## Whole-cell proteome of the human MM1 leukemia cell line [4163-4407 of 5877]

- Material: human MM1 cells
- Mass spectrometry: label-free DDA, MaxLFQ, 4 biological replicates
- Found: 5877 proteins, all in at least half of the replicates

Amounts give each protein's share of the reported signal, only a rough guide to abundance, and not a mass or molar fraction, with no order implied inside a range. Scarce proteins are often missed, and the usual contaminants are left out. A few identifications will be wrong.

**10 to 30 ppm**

| symbol | protein id | description |
| --- | --- | --- |
| AAR2 | Q9Y312 | Protein AAR2 homolog |
| ACOX3 | O15254 | Peroxisomal acyl-coenzyme A oxidase 3 |
| ACSL5 | Q9ULC5 | Long-chain-fatty-acid--CoA ligase 5 |
| ADAM17 | P78536 | Disintegrin and metalloproteinase domain-containing protein 17 |
| ADSS1 | Q8N142 | Adenylosuccinate synthetase isozyme 1 |
| AIFM2 | Q9BRQ8 | Ferroptosis suppressor protein 1 |
| AKR1C3 | P42330 | Aldo-keto reductase family 1 member C3 |
| AKT2 | P31751 | RAC-beta serine/threonine-protein kinase |
| ALG13 | Q9NP73 | UDP-N-acetylglucosamine transferase subunit ALG13 |
| ALG8 | Q9BVK2 | Dolichyl pyrophosphate Glc1Man9GlcNAc2 alpha-1,3-glucosyltransferase |
| ANKS1A | Q92625 | Ankyrin repeat and SAM domain-containing protein 1A |
| APOL2 | Q9BQE5 | Apolipoprotein L2 |
| ARFGAP3 | Q9NP61 | ADP-ribosylation factor GTPase-activating protein 3 |
| ARL2 | P36404 | ADP-ribosylation factor-like protein 2 |
| ATP11C | Q8NB49 | Phospholipid-transporting ATPase IG |
| ATP2B1 | P20020 | Plasma membrane calcium-transporting ATPase 1 |
| ATRIP | Q8WXE1 | ATR-interacting protein |
| ATRN | O75882 | Attractin |
| BAG1 | Q99933 | BAG family molecular chaperone regulator 1 |
| BAG4 | O95429 | BAG family molecular chaperone regulator 4 |
| BCL7A | Q4VC05 | B-cell CLL/lymphoma 7 protein family member A |
| BLOC1S2 | Q6QNY1 | Biogenesis of lysosome-related organelles complex 1 subunit 2 |
| BLOC1S4 | Q9NUP1 | Biogenesis of lysosome-related organelles complex 1 subunit 4 |
| BLOC1S6 | Q9UL45 | Biogenesis of lysosome-related organelles complex 1 subunit 6 |
| BRAP | Q7Z569 | BRCA1-associated protein |
| C2 | P06681 | Complement C2 |
| CBLL1 | Q75N03 | E3 ubiquitin-protein ligase Hakai |
| CCDC9 | Q9Y3X0 | Coiled-coil domain-containing protein 9 |
| CCDC97 | Q96F63 | Coiled-coil domain-containing protein 97 |
| CD46 | P15529 | Membrane cofactor protein |
| CD70 | P32970 | CD70 antigen |
| CD93 | Q9NPY3 | Complement component C1q receptor |
| CDCA8 | Q53HL2 | Borealin |
| CENPV | Q7Z7K6 | Centromere protein V |
| CEP131 | Q9UPN4 | Centrosomal protein of 131 kDa |
| CEP43 | O95684 | Centrosomal protein 43 |
| CGAS | Q8N884 | Cyclic GMP-AMP synthase |
| CHCHD5 | Q9BSY4 | Coiled-coil-helix-coiled-coil-helix domain-containing protein 5 |
| CHEK1 | O14757 | Serine/threonine-protein kinase Chk1 |
| CHLSN | Q9BRJ6 | Protein cholesin |
| CHMP3 | Q9Y3E7 | Charged multivesicular body protein 3 |
| CIB1 | Q99828 | Calcium and integrin-binding protein 1 |
| CLP1 | Q92989 | Polyribonucleotide 5'-hydroxyl-kinase Clp1 |
| COG3 | Q96JB2 | Conserved oligomeric Golgi complex subunit 3 |
| COQ7 | Q99807 | NADPH-dependent 3-demethoxyubiquinone 3-hydroxylase, mitochondrial |
| COX15 | Q7KZN9 | Heme A synthase COX15 |
| COX6A1 | P12074 | Cytochrome c oxidase subunit 6A1, mitochondrial |
| CREB1/CREM | P16220 | Cyclic AMP-responsive element-binding protein 1 |
| CRELD1 | Q96HD1 | Protein disulfide isomerase CRELD1 |
| CTNND1 | O60716 | Catenin delta-1 |
| CTSW | P56202 | Cathepsin W |
| CWF19L2 | Q2TBE0 | CWF19-like protein 2 |
| CYRIA | Q9H0Q0 | CYFIP-related Rac1 interactor A |
| DAXX | Q9UER7 | Death domain-associated protein 6 |
| DDX59 | Q5T1V6 | Probable ATP-dependent RNA helicase DDX59 |
| DGKA | P23743 | Diacylglycerol kinase alpha |
| DHRS7B | Q6IAN0 | Dehydrogenase/reductase SDR family member 7B |
| DLGAP4 | Q9Y2H0 | Disks large-associated protein 4 |
| DMXL2 | Q8TDJ6 | DmX-like protein 2 |
| DST | Q03001 | Dystonin |
| DYRK1A | Q13627 | Dual specificity tyrosine-phosphorylation-regulated kinase 1A |
| EIF2AK4 | Q9P2K8 | eIF-2-alpha kinase GCN2 |
| ELL | P55199 | RNA polymerase II elongation factor ELL |
| ELMOD2 | Q8IZ81 | ELMO domain-containing protein 2 |
| ENAH | Q8N8S7 | Protein enabled homolog |
| ENDOG | Q14249 | Endonuclease G, mitochondrial |
| EP300 | Q09472 | Histone acetyltransferase p300 |
| EPG5 | Q9HCE0 | Ectopic P granules protein 5 homolog |
| EXOC7 | Q9UPT5 | Exocyst complex component 7 |
| F8A1 | P23610 | 40-kDa huntingtin-associated protein |
| FAM234A | Q9H0X4 | Protein FAM234A |
| FAR1 | Q8WVX9 | Fatty acyl-CoA reductase 1 |
| FBXO7 | Q9Y3I1 | F-box only protein 7 |
| FCER2 | P06734 | Low affinity immunoglobulin epsilon Fc receptor |
| FCGR2A | P12318 | Low affinity immunoglobulin gamma Fc region receptor II-a |
| FCHSD2 | O94868 | F-BAR and double SH3 domains protein 2 |
| FGFR1OP2 | Q9NVK5 | FGFR1 oncogene partner 2 |
| FOXP1 | Q9H334 | Forkhead box protein P1 |
| GBP1 | P32455 | Guanylate-binding protein 1 |
| GCFC2 | P16383 | Intron Large complex component GCFC2 |
| GDPGP1 | Q6ZNW5 | GDP-D-glucose phosphorylase 1 |
| GEMIN8 | Q9NWZ8 | Gem-associated protein 8 |
| GGT7 | Q9UJ14 | Glutathione hydrolase 7 |
| GOLM2 | Q6P4E1 | Protein GOLM2 |
| GON7 | Q9BXV9 | EKC/KEOPS complex subunit GON7 |
| GPSM3 | Q9Y4H4 | G-protein-signaling modulator 3 |
| GPT2 | Q8TD30 | Alanine aminotransferase 2 |
| GSTT1 | P30711 | Glutathione S-transferase theta-1 |
| GTF2H2/GTF2H2C | Q13888 | General transcription factor IIH subunit 2 |
| HAUS4 | Q9H6D7 | HAUS augmin-like complex subunit 4 |
| HDAC3 | O15379 | Histone deacetylase 3 |
| HDHD3 | Q9BSH5 | Haloacid dehalogenase-like hydrolase domain-containing protein 3 |
| HELLS | Q9NRZ9 | Lymphoid-specific helicase |
| HELZ | P42694 | Probable helicase with zinc finger domain |
| HINT3 | Q9NQE9 | Adenosine 5'-monophosphoramidase HINT3 |
| HMG20B | Q9P0W2 | SWI/SNF-related matrix-associated actin-dependent regulator of chromatin subfamily E member 1-related |
| HSPA13 | P48723 | Heat shock 70 kDa protein 13 |
| IER3IP1 | Q9Y5U9 | Immediate early response 3-interacting protein 1 |
| IGF2BP1 | Q9NZI8 | Insulin-like growth factor 2 mRNA-binding protein 1 |
| INTS2 | Q9H0H0 | Integrator complex subunit 2 |
| IQGAP3 | Q86VI3 | Ras GTPase-activating-like protein IQGAP3 |
| ISCA2 | Q86U28 | Iron-sulfur cluster assembly 2 homolog, mitochondrial |
| ITPR3 | Q14573 | Inositol 1,4,5-trisphosphate-gated calcium channel ITPR3 |
| KIF23 | Q02241 | Kinesin-like protein KIF23 |
| LPL | P06858 | Lipoprotein lipase |
| LSM14B | Q9BX40 | Protein LSM14 homolog B |
| MARCHF5 | Q9NX47 | E3 ubiquitin-protein ligase MARCHF5 |
| MCAT | Q8IVS2 | Malonyl-CoA-acyl carrier protein transacylase, mitochondrial |
| MCEMP1 | Q8IX19 | Mast cell-expressed membrane protein 1 |
| MCM3AP | O60318 | Germinal-center associated nuclear protein |
| MECP2 | P51608 | Methyl-CpG-binding protein 2 |
| MED15 | Q96RN5 | Mediator of RNA polymerase II transcription subunit 15 |
| MED8 | Q96G25 | Mediator of RNA polymerase II transcription subunit 8 |
| METTL2B/METTL2A | Q6P1Q9 | tRNA N(3)-cytidine methyltransferase METTL2B |
| MGA | Q8IWI9 | MAX gene-associated protein |
| MGME1 | Q9BQP7 | Mitochondrial genome maintenance exonuclease 1 |
| Mgu | P10746 | Uroporphyrinogen-III synthase |
| MIEN1 | Q9BRT3 | Migration and invasion enhancer 1 |
| MIOS | Q9NXC5 | GATOR2 complex protein MIOS |
| MOB3A | Q96BX8 | MOB kinase activator 3A |
| MOSPD2 | Q8NHP6 | Motile sperm domain-containing protein 2 |
| MPDU1 | O75352 | Mannose-P-dolichol utilization defect 1 protein |
| MRPL54 | Q6P161 | Large ribosomal subunit protein mL54 |
| MRPL55 | Q7Z7F7 | Large ribosomal subunit protein mL55 |
| MRPS17 | Q9Y2R5 | Small ribosomal subunit protein uS17m |
| MTHFSD | Q2M296 | Methenyltetrahydrofolate synthase domain-containing protein |
| MTMR14 | Q8NCE2 | Phosphatidylinositol-3,5-bisphosphate 3-phosphatase MTMR14 |
| NACC1 | Q96RE7 | Nucleus accumbens-associated protein 1 |
| NCAPH2 | Q6IBW4 | Condensin-2 complex subunit H2 |
| NCOA2 | Q15596 | Nuclear receptor coactivator 2 |
| NECTIN2 | Q92692 | Nectin-2 |
| NIBAN1 | Q9BZQ8 | Protein Niban 1 |
| NOA1 | Q8NC60 | Nitric oxide-associated protein 1 |
| NOP53 | Q9NZM5 | Ribosome biogenesis protein NOP53 |
| NRM | Q8IXM6 | Nurim |
| NSMCE2 | Q96MF7 | E3 SUMO-protein ligase NSE2 |
| NT5C3A | Q9H0P0 | Cytosolic 5'-nucleotidase 3A |
| NUDT16 | Q96DE0 | U8 snoRNA-decapping enzyme |
| NUDT8 | Q8WV74 | Mitochondrial coenzyme A diphosphatase NUDT8 |
| ODR4 | Q5SWX8 | Protein odr-4 homolog |
| ORC5 | O43913 | Origin recognition complex subunit 5 |
| ORMDL2 | Q53FV1 | ORM1-like protein 2 |
| OSBPL9 | Q96SU4 | Oxysterol-binding protein-related protein 9 |
| PARP14 | Q460N5 | Protein mono-ADP-ribosyltransferase PARP14 |
| PCLAF | Q15004 | PCNA-associated factor |
| PDPK1/PDPK2P | O15530 | 3-phosphoinositide-dependent protein kinase 1 |
| PDXP | Q96GD0 | Chronophin |
| PHF10 | Q8WUB8 | PHD finger protein 10 |
| PI4K2A | Q9BTU6 | Phosphatidylinositol 4-kinase type 2-alpha |
| PIAS1 | O75925 | E3 SUMO-protein ligase PIAS1 |
| PIGG | Q5H8A4 | GPI ethanolamine phosphate transferase 2, catalytic subunit |
| PIP4K2B | P78356 | Phosphatidylinositol 5-phosphate 4-kinase type-2 beta |
| PISD | Q9UG56 | Phosphatidylserine decarboxylase proenzyme, mitochondrial |
| PLD1 | Q13393 | Phospholipase D1 |
| POLE | Q07864 | DNA polymerase epsilon catalytic subunit A |
| POLG | P54098 | DNA polymerase subunit gamma-1 |
| POLG2 | Q9UHN1 | DNA polymerase subunit gamma-2 |
| POLR2D | O15514 | DNA-directed RNA polymerase II subunit RPB4 |
| POLR3E | Q9NVU0 | DNA-directed RNA polymerase III subunit RPC5 |
| POU2F1 | P14859 | POU domain, class 2, transcription factor 1 |
| PPP1R11 | O60927 | E3 ubiquitin-protein ligase PPP1R11 |
| PPP2R5E | Q16537 | Serine/threonine-protein phosphatase 2A 56 kDa regulatory subunit epsilon isoform |
| PRC1 | O43663 | Protein regulator of cytokinesis 1 |
| PSD4 | Q8NDX1 | PH and SEC7 domain-containing protein 4 |
| PSMG3 | Q9BT73 | Proteasome assembly chaperone 3 |
| PTPN9 | P43378 | Tyrosine-protein phosphatase non-receptor type 9 |
| PTTG1IP | P53801 | Pituitary tumor-transforming gene 1 protein-interacting protein |
| QRSL1 | Q9H0R6 | Glutamyl-tRNA(Gln) amidotransferase subunit A, mitochondrial |
| QTRT1 | Q9BXR0 | Queuine tRNA-ribosyltransferase catalytic subunit 1 |
| RAB33A | Q14088 | Ras-related protein Rab-33A |
| RBBP9 | O75884 | Serine hydrolase RBBP9 |
| RBIS | Q8N0T1 | Ribosomal biogenesis factor |
| RBM15B | Q8NDT2 | Putative RNA-binding protein 15B |
| RBMS1 | P29558 | RNA-binding motif, single-stranded-interacting protein 1 |
| RFX5 | P48382 | DNA-binding protein RFX5 |
| RIMOC1 | A6NDU8 | RAB7A-interacting MON1-CCZ1 complex subunit 1 |
| RMDN3 | Q96TC7 | Regulator of microtubule dynamics protein 3 |
| RPUSD4 | Q96CM3 | Pseudouridylate synthase RPUSD4, mitochondrial |
| RSRC1 | Q96IZ7 | Serine/Arginine-related protein 53 |
| SAMD1 | Q6SPF0 | Sterile alpha motif domain-containing protein 1 |
| SDHAF2 | Q9NX18 | Succinate dehydrogenase assembly factor 2, mitochondrial |
| SEPTIN5 | Q99719 | Septin-5 |
| SFXN4 | Q6P4A7 | Sideroflexin-4 |
| SGF29 | Q96ES7 | SAGA-associated factor 29 |
| SHC1 | P29353 | SHC-transforming protein 1 |
| SHPK | Q9UHJ6 | Sedoheptulokinase |
| SHTN1 | A0MZ66 | Shootin-1 |
| SIRT5 | Q9NXA8 | NAD-dependent protein deacylase sirtuin-5, mitochondrial |
| SLC25A40 | Q8TBP6 | Mitochondrial glutathione transporter SLC25A40 |
| SLC27A4 | Q6P1M0 | Long-chain fatty acid transport protein 4 |
| SLC2A1 | P11166 | Solute carrier family 2, facilitated glucose transporter member 1 |
| SLC43A3 | Q8NBI5 | Equilibrative nucleobase transporter 1 |
| SMG9 | Q9H0W8 | Nonsense-mediated mRNA decay factor SMG9 |
| SMYD5 | Q6GMV2 | Protein-lysine N-trimethyltransferase SMYD5 |
| STEAP3 | Q658P3 | Metalloreductase STEAP3 |
| STK38 | Q15208 | Serine/threonine-protein kinase 38 |
| STX17 | P56962 | Syntaxin-17 |
| SYTL1 | Q8IYJ3 | Synaptotagmin-like protein 1 |
| TAF5 | Q15542 | Transcription initiation factor TFIID subunit 5 |
| TAF6L | Q9Y6J9 | TAF6-like RNA polymerase II p300/CBP-associated factor-associated factor 65 kDa subunit 6L |
| TBC1D1 | Q86TI0 | TBC1 domain family member 1 |
| TFAP4 | Q01664 | Transcription factor AP-4 |
| TFB1M | Q8WVM0 | Dimethyladenosine transferase 1, mitochondrial |
| TMEM128 | Q5BJH2 | Transmembrane protein 128 |
| TMEM160 | Q9NX00 | Transmembrane protein 160 |
| TMEM41A | Q96HV5 | Transmembrane protein 41A |
| TOMM7 | Q9P0U1 | Mitochondrial import receptor subunit TOM7 homolog |
| TOR3A | Q9H497 | Torsin-3A |
| TPM1 | P09493 | Tropomyosin alpha-1 chain |
| TREX1 | Q9NSU2 | Three-prime repair exonuclease 1 |
| TRIP10 | Q15642 | Cdc42-interacting protein 4 |
| TRMT11 | Q7Z4G4 | tRNA (guanine(10)-N(2))-methyltransferase TRMT11 |
| TSC2 | P49815 | Tuberin |
| TTC5 | Q8N0Z6 | Tetratricopeptide repeat protein 5 |
| TTK | P33981 | Dual specificity protein kinase TTK |
| TUBGCP4 | Q9UGJ1 | Gamma-tubulin complex component 4 |
| UBE2E1 | P51965 | Ubiquitin-conjugating enzyme E2 E1 |
| UBE2G2 | P60604 | Ubiquitin-conjugating enzyme E2 G2 |
| UBE2R2 | Q712K3 | Ubiquitin-conjugating enzyme E2 R2 |
| UBP1 | Q9NZI7 | Upstream-binding protein 1 |
| UIMC1 | Q96RL1 | BRCA1-A complex subunit RAP80 |
| URI1 | O94763 | Unconventional prefoldin RPB5 interactor 1 |
| USF1 | P22415 | Upstream stimulatory factor 1 |
| UTP23 | Q9BRU9 | rRNA-processing protein UTP23 homolog |
| VEZF1 | Q14119 | Vascular endothelial zinc finger 1 |
| VPS13D | Q5THJ4 | Intermembrane lipid transfer protein VPS13D |
| VPS37A | Q8NEZ2 | Vacuolar protein sorting-associated protein 37A |
| VPS39 | Q96JC1 | Vam6/Vps39-like protein |
| VPS53 | Q5VIR6 | Vacuolar protein sorting-associated protein 53 homolog |
| VPS72 | Q15906 | Vacuolar protein sorting-associated protein 72 homolog |
| WASH3P/WASH2P/WASHC1 | C4AMC7 | Putative WAS protein family homolog 3 |
| WDR48 | Q8TAF3 | WD repeat-containing protein 48 |
| WDR81 | Q562E7 | WD repeat-containing protein 81 |
| WIPI2 | Q9Y4P8 | WD repeat domain phosphoinositide-interacting protein 2 |
| YTHDC2 | Q9H6S0 | 3'-5' RNA helicase YTHDC2 |
| YTHDF1 | Q9BYJ9 | YTH domain-containing family protein 1 |
| ZFAND6 | Q6FIF0 | AN1-type zinc finger protein 6 |
| ZNF24 | P17028 | Zinc finger protein 24 |
| ZNF281 | Q9Y2X9 | Zinc finger protein 281 |
| ZNF384 | Q8TF68 | Zinc finger protein 384 |
| ZNF428 | Q96B54 | Zinc finger protein 428 |
| ZNF574 | Q6ZN55 | Zinc finger protein 574 |
| ZNF622 | Q969S3 | Cytoplasmic 60S subunit biogenesis factor ZNF622 |
| ZNHIT2 | Q9UHR6 | Zinc finger HIT domain-containing protein 2 |
| ZWILCH | Q9H900 | Protein zwilch homolog |